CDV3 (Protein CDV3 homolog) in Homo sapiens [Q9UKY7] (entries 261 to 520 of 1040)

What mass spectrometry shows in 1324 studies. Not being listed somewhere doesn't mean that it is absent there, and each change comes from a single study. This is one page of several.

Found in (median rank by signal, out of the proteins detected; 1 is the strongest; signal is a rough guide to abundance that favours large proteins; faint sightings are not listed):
- HFF-1 cells  no. 900 of 4700 (4 studies, 740 to 1500)
- platelets  no. 760 of 3300 (6 studies, 350 to 2500)
- lymphoblastoid cells  no. 800 of 3600 (2 studies, 600 to 1000)
- AGS cells  no. 970 of 5300 (3 studies, 750 to 1300)
- THP-1 cells  no. 940 of 4800 (17 studies, middle half 650 to 1400)
- Huh7 cells (Homo sapiens with Severe acute respiratory syndrome coronavirus 2)  no. 1000 of 5900 (2 studies, 750 to 1300)
- Huh7 xenograft tumor (Homo sapiens with Mus musculus)  no. 900 of 4400 (1 study)
- Huh7 cells (Homo sapiens with SARS coronavirus)  no. 1100 of 6500 (1 study)
- T-REx-293 cells  no. 1100 of 7100 (2 studies, 800 to 1500)
- bone marrow mesenchymal stem cells  no. 900 of 4400 (2 studies, 600 to 1200)
- Huh7 cells (Homo sapiens with Zika virus)  no. 580 of 1800 (1 study)
- PL-21 cells  no. 1000 of 5700 (1 study)
- SW620 cells  no. 970 of 5000 (6 studies, 570 to 1300)
- HGEK-16 gingival keratinocytes (Homo sapiens with Aggregatibacter actinomycetemcomitans)  no. 780 of 3300 (1 study)
- olfactory neuroepithelial cells  no. 740 of 2900 (1 study)
- AC16 cells  no. 1100 of 6500 (2 studies, 530 to 1700)
- monocyte-derived mature dendritic cells (Homo sapiens with Human alphaherpesvirus 1)  no. 850 of 3900 (1 study)
- A549 cells  no. 1100 of 6200 (29 studies, middle half 870 to 1600)
- SK-MEL-28 cells  no. 1100 of 7000 (2 studies, 880 to 1400)
- cardiac fibroblasts  no. 770 of 3200 (2 studies, 510 to 1000)
- A375R cells  no. 1000 of 5600 (1 study)
- SW480 cells  no. 1100 of 6500 (9 studies, middle half 1100 to 1400)
- fibroblasts (Homo sapiens with human cytomegalovirus)  no. 1100 of 6600 (1 study)
- SET-2 cells  no. 1100 of 5900 (1 study)
- Caco-2 cells  no. 960 of 4900 (6 studies, 340 to 1500)
- monocyte-derived dendritic cells  no. 640 of 2100 (1 study)
- Flp-In 293 cells  no. 1200 of 7700 (1 study)
- COR-L24 cells  no. 1300 of 8500 (1 study)
- colorectal cancer organoids  no. 1100 of 6200 (3 studies, 740 to 2300)
- glioblastoma tumor  no. 780 of 3100 (1 study)
- MelJuSo cells  no. 990 of 5000 (2 studies, 910 to 1100)
- Mono-Mac-6 cells  no. 1100 of 6000 (1 study)
- LN-18 cells  no. 660 of 2300 (1 study)
- monocyte-derived macrophages  no. 990 of 5000 (8 studies, middle half 740 to 1400)
- A549-ACE2 cells  no. 1100 of 5700 (3 studies, 1000 to 1400)
- U-87 MG cells  no. 1200 of 7400 (3 studies, 590 to 2900)
- CD34+ hematopoietic stem/progenitor cells  no. 1200 of 7000 (1 study)
- HFFF2 cells  no. 1200 of 6700 (1 study)
- LM3 cells  no. 1000 of 5300 (1 study)
- head and neck squamous cell carcinoma tumor  no. 1400 of 9200 (1 study)
- brain microvascular endothelial cells  no. 990 of 4900 (5 studies, 670 to 1000)
- blood platelets  no. 720 of 2600 (4 studies, 590 to 950)
- reticulocytes  no. 480 of 1200 (1 study)
- buccal epithelial cells  no. 300 of 440 (1 study)
- skin organoid epidermis  no. 1200 of 7100 (1 study)
- OCI-AML5 cells  no. 1100 of 5900 (1 study)
- HT-29 cells  no. 1200 of 7500 (5 studies, 520 to 2000)
- HEK293 Flp-In cells  no. 1300 of 8400 (1 study)
- pancreatic islets  no. 1000 of 5200 (2 studies, 720 to 1300)
- osteosarcoma cells  no. 1200 of 7100 (1 study)
- bile duct  no. 420 of 880 (1 study)
- ovarian clear cell carcinoma cells  no. 1100 of 6100 (1 study)
- primary hepatocytes  no. 1000 of 4900 (3 studies, 880 to 1000)
- A549 cells (Homo sapiens with Severe acute respiratory syndrome coronavirus 2)  no. 910 of 4100 (4 studies, 720 to 1100)
- SCC13 cells  no. 950 of 4400 (1 study)
- JeKo-1 cells  no. 1100 of 5500 (1 study)
- VL-17A cells  no. 1100 of 6100 (1 study)
- urothelial cells  no. 1200 of 7500 (1 study)
- Huh7 cells (Homo sapiens with MERS coronavirus)  no. 1200 of 6900 (1 study)
- MKN45 cells  no. 710 of 2400 (1 study)
- TT cells  no. 1300 of 8100 (1 study)
- C-28/I2 cells  no. 900 of 3800 (1 study)
- UT-7 cells  no. 1100 of 5900 (1 study)
- hCMEC/D3 cells  no. 1100 of 5500 (2 studies, 700 to 1500)
- cytotrophoblast progenitor cells  no. 790 of 2900 (1 study)
- astrocytes  no. 920 of 4000 (3 studies, 750 to 2700)
- K562 cells  no. 1100 of 6000 (22 studies, middle half 820 to 1400)
- Burkitt lymphoma tumor  no. 1000 of 4900 (1 study)
- KGN cells  no. 940 of 4100 (3 studies, 890 to 1400)
- podocytes  no. 760 of 2700 (2 studies, 530 to 990)
- cerebral organoids  no. 1100 of 6100 (7 studies, 930 to 2400)
- MM6 cells  no. 1100 of 5900 (1 study)
- SIG-M5 cells  no. 1100 of 5800 (1 study)
- KYSE-270 cells  no. 1300 of 8300 (1 study)
- naive pluripotent stem cells  no. 960 of 4300 (1 study)
- trophoblast stem cells  no. 1100 of 5200 (2 studies, 760 to 1400)
- SKM-1 cells  no. 1100 of 6000 (1 study)
- iPSC-derived myoblasts  no. 1100 of 5700 (1 study)
- N/TERT keratinocytes  no. 1000 of 4700 (1 study)
- urothelial cells (Homo sapiens with BK polyomavirus)  no. 1300 of 7500 (1 study)
- SNU-387 cells  no. 1200 of 6300 (2 studies, 450 to 1900)
- mature monocyte-derived dendritic cells  no. 920 of 3800 (1 study)
- LS174T cells  no. 1000 of 4700 (2 studies, 610 to 1400)
- PLB-985 cells  no. 1200 of 5900 (1 study)
- PEER cells  no. 870 of 3400 (1 study)
- BJ fibroblasts  no. 750 of 2500 (1 study)
- uterine fluid  no. 740 of 2400 (1 study)
- peripheral blood leukemia cells  no. 1100 of 5600 (3 studies, 1100 to 1600)
- HPAF-II cells  no. 780 of 2700 (3 studies, 720 to 1000)
- kidney organoids  no. 930 of 3800 (2 studies, 490 to 1400)
- KARPAS-45 cells  no. 870 of 3400 (1 study)
- stem cell-derived islets  no. 1000 of 4700 (1 study)
- low-grade serous ovarian carcinoma cell lines  no. 1100 of 5500 (1 study)
- GSC456 glioblastoma stem cells  no. 1300 of 7000 (1 study)
- Huh-7 Lunet cells  no. 780 of 2700 (1 study)
- dorsolateral prefrontal cortex  no. 810 of 2800 (1 study)
- bladder cancer cell lines  no. 1100 of 4900 (1 study)
- subcutaneous adipose tissue  no. 920 of 3600 (2 studies, 910 to 920)
- MDA-MB-231 cells  no. 980 of 4200 (39 studies, middle half 640 to 1300)
- coronary artery smooth muscle cells  no. 920 of 3600 (2 studies, 820 to 1000)
- BT-549 cells  no. 1200 of 5900 (4 studies, 1000 to 1300)
- HaCaT cells  no. 870 of 3200 (8 studies, middle half 650 to 1100)
- U937 cells  no. 1100 of 5400 (6 studies, 580 to 2600)
- epithelial cells  no. 820 of 2900 (1 study)
- SEM cells  no. 1400 of 8100 (1 study)
- KG-1a cells  no. 1200 of 6000 (1 study)
- KG-1 cells  no. 1200 of 6000 (1 study)
- pericytes (Homo sapiens with Severe acute respiratory syndrome coronavirus 2)  no. 1200 of 6500 (1 study)
- ChiPS4 cells  no. 970 of 3900 (1 study)
- RC-K8 cells  no. 1400 of 7800 (1 study)
- SU-DIPGXIII cells  no. 800 of 2600 (1 study)
- LNCaP AI cells  no. 1300 of 6700 (1 study)
- HEL92.1.7 cells  no. 1200 of 5800 (1 study)
- HEK293 cells  no. 1200 of 5500 (49 studies, middle half 740 to 1600)
- hepatocyte-like cells  no. 900 of 3300 (1 study)
- Caki-1 cells  no. 740 of 2200 (3 studies, 380 to 760)
- lung tumor  no. 1000 of 4100 (4 studies, 750 to 1700)
- OCI-AML2 cells  no. 1200 of 6100 (1 study)
- epidermis  no. 680 of 1900 (3 studies, 680 to 990)
- SK-BR-3 cells  no. 1200 of 5600 (3 studies, 380 to 3300)
- colorectal adenoma  no. 1100 of 5200 (2 studies, 890 to 1400)
- EOL-1 cells  no. 1200 of 5900 (1 study)
- 293T cells  no. 1200 of 5400 (2 studies, 1100 to 1200)
- giant cell tumor of bone cells  no. 1300 of 7000 (1 study)
- CD4+CCR6+ T cells  no. 1100 of 5000 (1 study)
- RS4;11 cells  no. 1200 of 5800 (1 study)
- tumor-associated macrophages  no. 1100 of 4700 (2 studies, 970 to 1200)
- stem cell-derived cerebral organoids  no. 1200 of 5600 (1 study)
- ovarian tumor  no. 1400 of 7300 (3 studies, 880 to 1700)
- peripheral blood mononuclear cells  no. 1200 of 5900 (5 studies, 500 to 1700)
- NCI-H1650 cells  no. 930 of 3300 (1 study)
- Huh1 cells  no. 1200 of 5900 (2 studies, 470 to 2000)
- intestinal organoid monolayers (Homo sapiens with microbial community)  no. 1300 of 6300 (1 study)
- SNU-C5 cells (Homo sapiens with Escherichia coli)  no. 1500 of 9100 (1 study)
- SU.86.86 cells  no. 1400 of 7900 (1 study)
- blood neutrophils  no. 1000 of 4000 (6 studies, 420 to 1600)
- OCI-Ly1 cells  no. 1400 of 7900 (1 study)
- SW1463 cells  no. 1500 of 8600 (1 study)
- patient-derived glioblastoma cells  no. 1000 of 4100 (1 study)
- H226 cells  no. 920 of 3100 (1 study)
- SNU-C5 cells  no. 1500 of 8000 (1 study)
- triple-negative breast cancer cells  no. 780 of 2300 (1 study)
- IMR-32 cells  no. 930 of 3200 (1 study)
- pericytes (Homo sapiens with Human immunodeficiency virus 1 with Severe acute respiratory syndrome coronavirus 2)  no. 1300 of 6500 (1 study)
- brainstem organoids  no. 910 of 3000 (1 study)
- naive B cells  no. 950 of 3300 (2 studies, 940 to 960)
- BEAS-2B cells  no. 690 of 1700 (2 studies, 560 to 820)
- glioblastoma primary cells  no. 930 of 3200 (1 study)
- bronchial epithelial cells  no. 1000 of 3700 (3 studies, 540 to 1200)
- gingival fibroblasts (Homo sapiens with Human alphaherpesvirus 1)  no. 1200 of 5200 (1 study)
- MEG-01 cells  no. 1400 of 7300 (2 studies)
- NCI-H1975 cells  no. 1200 of 5500 (2 studies, 610 to 1900)
- RD cells  no. 1500 of 7700 (2 studies, 1100 to 1800)
- mature monocyte-derived dendritic cells (Homo sapiens with human herpesvirus 1)  no. 1000 of 3800 (1 study)
- cardiac organoids  no. 1200 of 5200 (2 studies)
- tumor  no. 1300 of 6200 (1 study)
- iPSC-derived astrocytes  no. 1400 of 6900 (3 studies, 930 to 3900)
- hepatic progenitor cells  no. 980 of 3400 (1 study)
- pancreatic ductal adenocarcinoma cells  no. 640 of 1400 (1 study)
- neural stem cell spheroids  no. 860 of 2600 (1 study)
- foreskin fibroblasts  no. 920 of 3000 (3 studies, 770 to 2000)
- MOLM-13 cells  no. 1300 of 5800 (3 studies, 1200 to 1400)
- SaOS-2 cells  no. 1400 of 7000 (1 study)
- leukocytes  no. 510 of 880 (1 study)
- RD cells (Homo sapiens with Enterovirus A71)  no. 870 of 2600 (1 study)
- HFF-1 cells (Homo sapiens with Human betaherpesvirus 5)  no. 1200 of 5100 (1 study)
- SK-N-BE(2) cells (Homo sapiens with Human alphaherpesvirus 3)  no. 1300 of 5600 (1 study)
- MCF10A cells  no. 1000 of 3400 (11 studies, middle half 590 to 1300)
- pancreatic tumor  no. 1200 of 5100 (4 studies, 870 to 2600)
- induced pluripotent stem cells  no. 1500 of 7300 (18 studies, middle half 1000 to 2000)
- ME-1 cells  no. 1300 of 5800 (1 study)
- H4 neuroglioma cells  no. 1000 of 3500 (1 study)
- Ishikawa cells  no. 1300 of 5400 (2 studies, 980 to 1600)
- LX-2 cells  no. 1500 of 7300 (2 studies, 960 to 2000)
- SK-N-SH cells (Homo sapiens with West Nile virus)  no. 980 of 3200 (1 study)
- colon cancer cells  no. 1400 of 6100 (1 study)
- T-ALL cells  no. 1500 of 7500 (1 study)
- DU145 cells  no. 1400 of 6200 (2 studies, 1100 to 1700)
- alveolar type 2 epithelial cells  no. 890 of 2600 (1 study)
- glioblastoma cells  no. 1400 of 6400 (5 studies, 990 to 2200)
- CD4+ T cells  no. 1300 of 5200 (4 studies, 410 to 3700)
- bone marrow mesenchymal stromal cells  no. 1200 of 4800 (2 studies, 840 to 1600)
- embryonic stem cells  no. 1500 of 7100 (6 studies, 950 to 2000)
- iPSC-derived neural cells  no. 1600 of 8300 (1 study)
- tumor pericytes  no. 1300 of 5600 (1 study)
- bone marrow stromal cells  no. 940 of 2800 (2 studies, 760 to 1100)
- CD8+ T cells  no. 860 of 2400 (4 studies, 430 to 1500)
- SK-N-SH cells (Homo sapiens with Japanese encephalitis virus)  no. 1000 of 3200 (1 study)
- LS1034 cells  no. 1600 of 7900 (1 study)
- lung  no. 1100 of 3900 (8 studies, middle half 930 to 1300)
- HL-60 cells  no. 1200 of 4600 (6 studies, 580 to 2500)
- HSC-6 cells  no. 1000 of 3200 (1 study)
- PC-3 cells  no. 1400 of 6400 (9 studies, middle half 820 to 1700)
- iPSC-derived neurons  no. 1500 of 6800 (6 studies, 670 to 4200)
- NCI-H292 cells  no. 1400 of 6000 (1 study)
- AML blasts  no. 1300 of 5000 (1 study)
- gingiva  no. 690 of 1400 (1 study)
- glioblastoma stem cells  no. 1100 of 3400 (1 study)
- C3A cells  no. 1100 of 3400 (1 study)
- MO3.13 cells  no. 760 of 1700 (2 studies, 740 to 790)
- VCaP cells  no. 1500 of 6300 (2 studies, 1400 to 1500)
- HepG2 cells  no. 1400 of 6000 (20 studies, middle half 940 to 2300)
- frontal lobe  no. 1000 of 3000 (1 study)
- BxPC-3 cells  no. 1100 of 3300 (3 studies, 670 to 1100)
- iPSC-derived microglia  no. 1300 of 4800 (4 studies, 340 to 1900)
- valve interstitial cells  no. 1600 of 7600 (1 study)
- articular chondrocytes  no. 1600 of 7200 (1 study)
- choroid plexus organoids  no. 1500 of 6300 (1 study)
- BT-20 cells  no. 1400 of 6000 (2 studies, 920 to 2000)
- BT-474 cells  no. 1400 of 5800 (4 studies, 940 to 3400)
- Merkel cell carcinoma xenograft tumor (Homo sapiens with Mus musculus)  no. 1900 of 11000 (1 study)
- glioma stem cells  no. 1600 of 7000 (3 studies, 1100 to 1600)
- glomeruli  no. 1200 of 4000 (2 studies)
- Capan-2 cells  no. 920 of 2400 (3 studies, 690 to 1200)
- RPE1 cells  no. 1200 of 3800 (4 studies, 750 to 1300)
- THP-1 cells (Homo sapiens with Semliki Forest virus)  no. 1300 of 4900 (1 study)
- endometrial stromal cells  no. 680 of 1300 (1 study)
- OE19 cells  no. 1100 of 3200 (1 study)
- BE(2)-C cells  no. 1400 of 5400 (2 studies, 1200 to 1700)
- H1792 cells  no. 1000 of 2900 (1 study)
- CFPAC-1 cells  no. 900 of 2200 (2 studies, 850 to 940)
- HPAC cells  no. 900 of 2200 (2 studies, 750 to 1100)
- SK-N-SH cells  no. 1100 of 3300 (1 study)
- liver metastasis  no. 1600 of 7000 (1 study)
- skeletal muscle myotubes  no. 1100 of 3400 (2 studies, 1100 to 1200)
- medulloblastoma tumor  no. 1800 of 8300 (1 study)
- retinal pigment epithelium  no. 1600 of 7100 (1 study)
- pluripotent stem cells  no. 1500 of 5600 (1 study)
- Hs 766T cells  no. 950 of 2400 (2 studies, 850 to 1100)
- GAMG cells  no. 1600 of 7000 (2 studies, 1200 to 2000)
- H441 cells  no. 1700 of 7600 (3 studies, 690 to 1800)
- iPSC-derived dopaminergic neurons  no. 1800 of 8800 (1 study)
- H1944 cells  no. 1000 of 2700 (1 study)
- HFFF-TERT fibroblasts (Homo sapiens with Human betaherpesvirus 5)  no. 1600 of 7000 (2 studies, 950 to 2300)
- H9 embryonic stem cells  no. 1300 of 4600 (1 study)
- bone marrow leukemic blasts  no. 910 of 2200 (1 study)
- RERF-LC-KJ cells  no. 1100 of 3300 (1 study)
- pancreas  no. 1200 of 3600 (6 studies, 380 to 1900)
- colon  no. 1300 of 4400 (5 studies, 540 to 2600)
- rectal cancer  no. 1200 of 4000 (1 study)
- Ewing sarcoma cells  no. 1700 of 7300 (1 study)
- AsPC-1 cells  no. 1200 of 4000 (3 studies, 1200 to 1300)
- iPSC-derived endothelial cells  no. 1600 of 6700 (1 study)
- hippocampus  no. 1300 of 4200 (3 studies, 1300 to 2700)
- MOLT-4 cells  no. 1500 of 5600 (2 studies, 1200 to 1800)
- myotubes  no. 1000 of 2500 (3 studies, 390 to 1900)
- HD-MB03 cells  no. 1300 of 4300 (2 studies, 730 to 1900)
- saliva  no. 640 of 1000 (1 study)
- SH-SY5Y cells  no. 1700 of 7300 (14 studies, middle half 1100 to 2400)
- SF188 cells  no. 1000 of 2800 (1 study)
- urinary bladder  no. 1400 of 4600 (1 study)
- HMC3 cells  no. 1800 of 8100 (2 studies, 1600 to 2000)
- iPSC-derived midbrain progenitor cells  no. 1600 of 6700 (1 study)
- intestinal organoids  no. 690 of 1200 (2 studies, 320 to 1100)
- kidney  no. 1000 of 2500 (3 studies, 530 to 2200)
- ACH-3P cells  no. 1000 of 2600 (1 study)
- esophagus  no. 1400 of 4600 (4 studies, 580 to 1800)
- LGG275 astrocytoma cells  no. 1500 of 5300 (1 study)
- epidermis of skin equivalent  no. 1200 of 3700 (1 study)
- liver sinusoidal endothelial cells  no. 1700 of 6800 (1 study)